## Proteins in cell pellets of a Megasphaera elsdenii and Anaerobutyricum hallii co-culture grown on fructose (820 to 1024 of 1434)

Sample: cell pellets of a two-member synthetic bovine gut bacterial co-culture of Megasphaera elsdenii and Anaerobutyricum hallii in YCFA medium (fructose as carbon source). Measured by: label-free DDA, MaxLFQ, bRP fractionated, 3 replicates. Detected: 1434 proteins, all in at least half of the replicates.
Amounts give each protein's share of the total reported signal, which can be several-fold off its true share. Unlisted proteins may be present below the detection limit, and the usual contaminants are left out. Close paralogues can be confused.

rank	gene or accession	protein	matched species	abundance (ppm)	seen in
820	WP_014015506.1	DUF4446 family protein	Megasphaera elsdenii	100	3/3
821	AVO75309.1	DUF814 domain-containing protein	Megasphaera elsdenii	100	3/3
822	AVO74926.1	NAD-dependent protein deacylase	Megasphaera elsdenii	100	3/3
823	AVO73982.1	glutamate synthase large subunit	Megasphaera elsdenii	100	3/3
824	WP_096240949.1	hypothetical protein	Anaerobutyricum hallii	100	3/3
825	WP_096240432.1	argininosuccinate synthase		100	3/3
826	WP_028086465.1	rhodanese-like domain-containing protein		100	2/3
827	AVO75540.1	ribonuclease M5	Megasphaera elsdenii	100	2/3
828	WP_021907271.1	basic amino acid ABC transporter substrate-binding protein	Anaerobutyricum hallii	100	2/3
829	WP_014014991.1	phosphatidylserine decarboxylase	Megasphaera elsdenii	100	3/3
830	AVO74043.1	LysR family transcriptional regulator	Megasphaera elsdenii	100	3/3
831	AVO73930.1	TIGR00296 family protein	Megasphaera elsdenii	99	3/3
832	WP_096240845.1	4-hydroxy-tetrahydrodipicolinate synthase	Anaerobutyricum hallii	99	2/3
833	AVO75281.1	polyphosphate kinase 1	Megasphaera elsdenii	98	3/3
834	AVO74158.1	acetolactate decarboxylase	Megasphaera elsdenii	98	3/3
835	AVO74761.1	hypothetical protein C6362_07375	Megasphaera elsdenii	98	2/3
836	AVO75207.1	dTDP-glucose 4,6-dehydratase	Megasphaera elsdenii	98	3/3
837	AVO74187.1	pantoate--beta-alanine ligase	Megasphaera elsdenii	97	2/3
838	AVO73828.1	phosphatase	Megasphaera elsdenii	97	3/3
839	AVO73970.1	L-serine ammonia-lyase, iron-sulfur-dependent, subunit alpha	Megasphaera elsdenii	97	3/3
840	AVO74978.1	hydroxyethylthiazole kinase	Megasphaera elsdenii	97	3/3
841	WP_096240495.1	PTS sorbitol transporter subunit IIB		97	3/3
842	AVO74118.1	nitrogenase molybdenum-iron protein	Megasphaera elsdenii	97	2/3
843	AVO75069.1	23S rRNA (uracil(1939)-C(5))-methyltransferase RlmD	Megasphaera elsdenii	96	3/3
844	AVO74502.1	ABC transporter ATP-binding protein	Megasphaera elsdenii	96	3/3
845	WP_021906195.1	anaerobic ribonucleoside-triphosphate reductase		96	2/3
846	AVO74535.1	RluA family pseudouridine synthase	Megasphaera elsdenii	96	3/3
847	AVO74953.1	DUF3298 domain-containing protein	Megasphaera elsdenii	96	3/3
848	AVO73813.1	energy-coupling factor transporter ATPase	Megasphaera elsdenii	96	3/3
849	AVO74999.1	thiamine phosphate synthase	Megasphaera elsdenii	96	3/3
850	AVO73515.1	tRNA (N(6)-L-threonylcarbamoyladenosine(37)-C(2))-methylthiotransferase MtaB	Megasphaera elsdenii	95	3/3
851	AVO73724.1	HTH domain-containing protein	Megasphaera elsdenii	95	3/3
852	AVO75043.1	hypothetical protein C6362_08930	Megasphaera elsdenii	95	3/3
853	WP_096240996.1	glutamine-hydrolyzing GMP synthase	Anaerobutyricum hallii	95	2/3
854	AVO75474.1	adenine deaminase	Megasphaera elsdenii	95	3/3
855	WP_096241400.1	GTP cyclohydrolase II	Anaerobutyricum hallii	94	2/3
856	AVO73732.1	efflux RND transporter periplasmic adaptor subunit	Megasphaera elsdenii	94	3/3
857	AVO74377.1	diguanylate cyclase	Megasphaera elsdenii	94	2/3
858	AVO74822.1	serine/threonine transporter SstT	Megasphaera elsdenii	94	2/3
859	AVO73571.1	dephospho-CoA kinase	Megasphaera elsdenii	94	3/3
860	WP_014016462.1	DNA mismatch repair endonuclease MutL	Megasphaera elsdenii	94	3/3
861	AVO74774.1	amidohydrolase	Megasphaera elsdenii	93	3/3
862	WP_096238997.1	transcription elongation factor GreA		93	2/3
863	WP_096239812.1	FprA family A-type flavoprotein	Anaerobutyricum hallii	93	2/3
864	AVO74841.1	polyunsaturated fatty acid synthase PfaA	Megasphaera elsdenii	93	2/3
865	AVO74002.1	thiazole synthase	Megasphaera elsdenii	93	3/3
866	AVO75124.1	tRNA 2-thiouridine(34) synthase MnmA	Megasphaera elsdenii	92	3/3
867	WP_123864871.1	hypothetical protein		91	2/3
868	AVO73792.1	FAD-binding oxidoreductase	Megasphaera elsdenii	91	3/3
869	AVO75273.1	efflux RND transporter periplasmic adaptor subunit	Megasphaera elsdenii	91	3/3
870	WP_096239777.1	phosphate acyltransferase PlsX		91	2/3
871	AVO74524.1	hypothetical protein C6362_06005	Megasphaera elsdenii	91	3/3
872	WP_096240966.1	phosphoribosylaminoimidazolesuccinocarboxamide synthase	Anaerobutyricum hallii	90	2/3
873	WP_096240271.1	phosphoribosylformylglycinamidine synthase	Anaerobutyricum hallii	90	3/3
874	AVO74363.1	hypothetical protein C6362_05105	Megasphaera elsdenii	90	3/3
875	AVO75305.1	XTP/dITP diphosphatase	Megasphaera elsdenii	90	3/3
876	AVO73513.1	YraN family protein	Megasphaera elsdenii	89	3/3
877	CS3A02G483000.1			89	3/3
878	AVO74383.1	RNA-binding protein	Megasphaera elsdenii	89	3/3
879	CS5D02G329200.1			89	3/3
880	WP_014016489.1	DUF2344 domain-containing protein	Megasphaera elsdenii	89	3/3
881	AVO74183.1	sodium:solute symporter family protein	Megasphaera elsdenii	88	3/3
882	AVO73933.1	cupin domain-containing protein	Megasphaera elsdenii	88	3/3
883	AVO75522.1	rod shape-determining protein MreC	Megasphaera elsdenii	88	3/3
884	WP_096239214.1	shikimate dehydrogenase	Anaerobutyricum hallii	88	2/3
885	WP_096241307.1	glycogen/starch/alpha-glucan phosphorylase		88	3/3
886	AVO74412.1	DNA-directed RNA polymerase subunit beta	Megasphaera elsdenii	87	3/3
887	AVO74430.1	50S ribosomal protein L29	Megasphaera elsdenii	87	2/3
888	AVO75318.1	guanylate kinase	Megasphaera elsdenii	87	3/3
889	AVO74320.1	nicotinate-nucleotide--dimethylbenzimidazole phosphoribosyltransferase	Megasphaera elsdenii	87	3/3
890	AVO73995.1	dihydropteroate synthase	Megasphaera elsdenii	87	3/3
891	CS1A02G066100.1			87	3/3
892	AVO73599.1	CRISPR system precrRNA processing endoribonuclease RAMP protein Cas6	Megasphaera elsdenii	87	3/3
893	WP_096239187.1	cobalamin biosynthesis protein CobW	Anaerobutyricum hallii	86	2/3
894	AVO74942.1	sodium:alanine symporter family protein	Megasphaera elsdenii	86	3/3
895	CCC72309.1	putative arabinose 5-phosphate isomerase	Megasphaera elsdenii	86	2/3
896	WP_021906689.1	phenylalanine--tRNA ligase subunit alpha		85	2/3
897	AVO75335.1	glycosyltransferase family 2 protein	Megasphaera elsdenii	85	3/3
898	WP_096239098.1	peptide chain release factor 1	Anaerobutyricum hallii	85	2/3
899	WP_096239884.1	adenylosuccinate synthase		85	2/3
900	AVO74866.1	tRNA preQ1(34) S-adenosylmethionine ribosyltransferase-isomerase QueA	Megasphaera elsdenii	85	3/3
901	CS7D02G032000.1.cds1			85	3/3
902	CS3D02G167800.1			85	3/3
903	AVO74402.1	MBL fold hydrolase	Megasphaera elsdenii	84	3/3
904	AVO74318.1	carbon starvation protein A	Megasphaera elsdenii	84	3/3
905	WP_096240875.1	preprotein translocase subunit SecA		84	3/3
906	AVO73856.1	(2Fe-2S)-binding protein	Megasphaera elsdenii	84	3/3
907	WP_096239338.1	phosphoglucosamine mutase		83	2/3
908	AVO75205.1	glucose-1-phosphate thymidylyltransferase	Megasphaera elsdenii	83	3/3
909	AVO74897.1	SMC family ATPase	Megasphaera elsdenii	82	3/3
910	AVO74160.1	hypothetical protein C6362_03970	Megasphaera elsdenii	82	3/3
911	WP_096239437.1	redox-sensing transcriptional repressor Rex	Anaerobutyricum hallii	82	2/3
912	WP_096240846.1	histidine--tRNA ligase	Anaerobutyricum hallii	82	2/3
913	WP_096238994.1	ornithine carbamoyltransferase		82	2/3
914	CS5D02G004000.1.cds1			82	3/3
915	AVO73888.1	amino acid ABC transporter substrate-binding protein	Megasphaera elsdenii	81	3/3
916	AVO74062.1	16S rRNA (cytidine(1402)-2'-O)-methyltransferase	Megasphaera elsdenii	81	3/3
917	WP_021906354.1	glutamate synthase large subunit		81	2/3
918	AVO73606.1	CRISPR-associated endonuclease Cas1	Megasphaera elsdenii	81	3/3
919	CS5A02G104000.1			81	3/3
920	AVO74294.1	sugar-binding transcriptional regulator	Megasphaera elsdenii	81	3/3
921	AVO75024.1	ribosome assembly RNA-binding protein YhbY	Megasphaera elsdenii	81	2/3
922	WP_096241341.1	UDP-glucose 4-epimerase GalE		80	3/3
923	WP_021906398.1	sulfide/dihydroorotate dehydrogenase-like FAD/NAD-binding protein		80	2/3
924	AVO74386.1	replicative DNA helicase	Megasphaera elsdenii	80	3/3
925	AVO75386.1	pyridoxamine 5-phosphate oxidase	Megasphaera elsdenii	80	3/3
926	CCC72374.1	hypothetical protein MELS_0151	Megasphaera elsdenii	80	2/3
927	AVO73740.1	ABC transporter ATP-binding protein	Megasphaera elsdenii	80	3/3
928	AVO73864.1	hydroxyethylthiazole kinase	Megasphaera elsdenii	79	3/3
929	AVO75228.1	gluconate kinase	Megasphaera elsdenii	79	3/3
930	CS7A02G316200.1			79	3/3
931	WP_096239873.1	glutamine synthetase type III	Anaerobutyricum hallii	79	2/3
932	AVO74433.1	50S ribosomal protein L24	Megasphaera elsdenii	79	3/3
933	WP_096239237.1	ATP-binding cassette domain-containing protein	Anaerobutyricum hallii	79	2/3
934	AVO74610.1	restriction endonuclease	Megasphaera elsdenii	78	3/3
935	AVO74516.1	PTS sugar transporter subunit IIA	Megasphaera elsdenii	78	3/3
936	AVO74863.1	Holliday junction branch migration DNA helicase RuvB	Megasphaera elsdenii	77	2/3
937	WP_096238910.1	Hsp20/alpha crystallin family protein		77	2/3
938	AVO74267.1	selenium-dependent xanthine dehydrogenase	Megasphaera elsdenii	77	3/3
939	AVO74354.1	DUF871 domain-containing protein	Megasphaera elsdenii	77	3/3
940	AVO73601.1	type III-A CRISPR-associated RAMP protein Csm4	Megasphaera elsdenii	76	3/3
941	CS6D02G000200.1.cds1			76	3/3
942	AVO73816.1	DUF805 domain-containing protein	Megasphaera elsdenii	76	3/3
943	AVO75268.1	N-acetylmuramoyl-L-alanine amidase	Megasphaera elsdenii	76	3/3
944	AVO74673.1	KH domain-containing protein	Megasphaera elsdenii	75	3/3
945	AVO74928.1	alanine:cation symporter family protein	Megasphaera elsdenii	75	3/3
946	WP_014016112.1	aldehyde dehydrogenase family protein	Megasphaera elsdenii	75	3/3
947	AVO75269.1	transcription-repair coupling factor	Megasphaera elsdenii	75	3/3
948	AVO75029.1	LytR family transcriptional regulator	Megasphaera elsdenii	75	3/3
949	WP_096239314.1	CTP synthase		75	2/3
950	WP_096239610.1	transcription termination/antitermination protein NusA	Anaerobutyricum hallii	74	2/3
951	WP_096239729.1	2-hydroxyacyl-CoA dehydratase	Anaerobutyricum hallii	74	2/3
952	WP_096239391.1	LL-diaminopimelate aminotransferase	Anaerobutyricum hallii	74	3/3
953	WP_096239478.1	2,3-bisphosphoglycerate-independent phosphoglycerate mutase		74	2/3
954	AVO74286.1	M13 family peptidase	Megasphaera elsdenii	74	3/3
955	WP_014015912.1	NAD-dependent epimerase/dehydratase family protein	Megasphaera elsdenii	74	3/3
956	AVO75513.1	Trk system potassium transporter TrkA	Megasphaera elsdenii	74	3/3
957	AVO73829.1	RNA-binding protein S1	Megasphaera elsdenii	73	3/3
958	AVO75010.1	protein tyrosine phosphatase	Megasphaera elsdenii	73	3/3
959	WP_021907108.1	orotate phosphoribosyltransferase		73	2/3
960	CS5A02G018200.1.cds1			73	2/3
961	CS1D02G182600.1			73	3/3
962	AVO74615.1	amidohydrolase	Megasphaera elsdenii	72	3/3
963	AVO73767.1	phosphate acyltransferase PlsX	Megasphaera elsdenii	72	3/3
964	AVO74136.1	GNAT family N-acetyltransferase	Megasphaera elsdenii	72	3/3
965	AVO75211.1	dTDP-4-dehydrorhamnose 3,5-epimerase	Megasphaera elsdenii	72	2/3
966	WP_096241328.1	ATP-grasp domain-containing protein		71	2/3
967	CS4B02G328100.1.cds1			71	3/3
968	WP_096239388.1	carbamoyl-phosphate synthase large subunit	Anaerobutyricum hallii	71	2/3
969	WP_096240385.1	SEC-C domain-containing protein		71	2/3
970	WP_021906775.1	citrate/2-methylcitrate synthase	Anaerobutyricum hallii	71	2/3
971	CCC73174.1	RNA methyltransferase	Megasphaera elsdenii	71	3/3
972	AVO73911.1	imidazole glycerol phosphate synthase subunit HisF	Megasphaera elsdenii	70	3/3
973	AVO75041.1	sodium/glutamate symporter	Megasphaera elsdenii	70	3/3
974	AVO74794.1	D-glycero-beta-D-manno-heptose-7-phosphate kinase	Megasphaera elsdenii	70	3/3
975	AVO74809.1	YihA family ribosome biogenesis GTP-binding protein	Megasphaera elsdenii	70	3/3
976	WP_014015365.1	EAL domain-containing protein	Megasphaera elsdenii	70	3/3
977	AVO74166.1	chromosomal replication initiator protein DnaA	Megasphaera elsdenii	70	3/3
978	WP_096239005.1	Asp-tRNA(Asn)/Glu-tRNA(Gln) amidotransferase subunit GatA	Anaerobutyricum hallii	70	2/3
979	WP_096241507.1	YidC/Oxa1 family membrane protein insertase	Anaerobutyricum hallii	70	3/3
980	AVO73814.1	ferrous iron transport protein B	Megasphaera elsdenii	70	3/3
981	AVO74474.1	ATP-binding protein	Megasphaera elsdenii	70	3/3
982	AVO75287.1	isoprenyl transferase	Megasphaera elsdenii	70	3/3
983	WP_096239503.1	molybdopterin-dependent oxidoreductase	Anaerobutyricum hallii	69	2/3
984	WP_021908236.1	ABC transporter ATP-binding protein		69	2/3
985	AVO74250.1	serine/threonine protein phosphatase	Megasphaera elsdenii	69	3/3
986	AVO73853.1	2-hydroxyglutaryl-CoA dehydratase	Megasphaera elsdenii	68	3/3
987	AVO75533.1	type I DNA topoisomerase	Megasphaera elsdenii	68	3/3
988	AVO74562.1	phosphatase	Megasphaera elsdenii	68	3/3
989	WP_021907988.1	cell division protein FtsZ		68	2/3
990	AVO74965.1	hypothetical protein C6362_08510	Megasphaera elsdenii	68	3/3
991	AVO75570.1	anthranilate phosphoribosyltransferase	Megasphaera elsdenii	68	3/3
992	AVO74132.1	polyphosphate kinase 2 family protein	Megasphaera elsdenii	68	3/3
993	AVO73942.1	LysR family transcriptional regulator	Megasphaera elsdenii	67	3/3
994	AVO73661.1	flavin reductase family protein	Megasphaera elsdenii	67	2/3
995	AVO73713.1	5'/3'-nucleotidase SurE	Megasphaera elsdenii	67	3/3
996	AVO74113.1	hypothetical protein C6362_03710	Megasphaera elsdenii	67	3/3
997	CS5D02G239800.1			67	2/3
998	AVO73629.1	glycerate kinase	Megasphaera elsdenii	66	3/3
999	WP_096239570.1	thioether cross-link-forming SCIFF peptide maturase	Anaerobutyricum hallii	66	2/3
1000	AVO73972.1	helicase-exonuclease AddAB subunit AddA	Megasphaera elsdenii	66	3/3
1001	CS1A02G274400.1			66	3/3
1002	AVO73722.1	phosphohydrolase	Megasphaera elsdenii	66	3/3
1003	WP_096241569.1	threonine ammonia-lyase	Anaerobutyricum hallii	66	2/3
1004	AVO74951.1	excinuclease ABC subunit UvrA	Megasphaera elsdenii	66	3/3
1005	CS5D02G492400.1			66	3/3
1006	WP_096239010.1	threonine--tRNA ligase	Anaerobutyricum hallii	66	3/3
1007	WP_021908167.1	translation initiation factor IF-3		66	2/3
1008	AVO74544.1	histidine phosphatase family protein	Megasphaera elsdenii	66	3/3
1009	AVO75123.1	cysteine desulfurase	Megasphaera elsdenii	66	3/3
1010	WP_096240386.1	hypothetical protein	Anaerobutyricum hallii	66	2/3
1011	WP_014015969.1	NAD(+)/NADH kinase	Megasphaera elsdenii	65	3/3
1012	AVO75544.1	DNA mismatch repair protein MutS	Megasphaera elsdenii	65	3/3
1013	WP_021906989.1	3-phosphoserine/phosphohydroxythreonine transaminase		65	2/3
1014	WP_096241119.1	adenylate kinase		65	2/3
1015	AVO74626.1	hypothetical protein C6362_06630	Megasphaera elsdenii	65	3/3
1016	AVO73894.1	C-terminal binding protein	Megasphaera elsdenii	65	3/3
1017	WP_096241365.1	leucyl aminopeptidase	Anaerobutyricum hallii	65	2/3
1018	AVO75204.1	NAD-dependent DNA ligase LigA	Megasphaera elsdenii	65	3/3
1019	WP_021907914.1	adenylosuccinate lyase	Anaerobutyricum hallii	65	2/3
1020	AVO73893.1	polysaccharide deacetylase family protein	Megasphaera elsdenii	64	3/3
1021	AVO73925.1	D-alanyl-D-alanine carboxypeptidase	Megasphaera elsdenii	64	3/3
1022	AVO73905.1	[FeFe] hydrogenase H-cluster radical SAM maturase HydE	Megasphaera elsdenii	63	3/3
1023	WP_021908157.1	phosphoribosylaminoimidazolecarboxamide formyltransferase		63	2/3
1024	AVO74264.1	putative aminohydrolase SsnA	Megasphaera elsdenii	63	3/3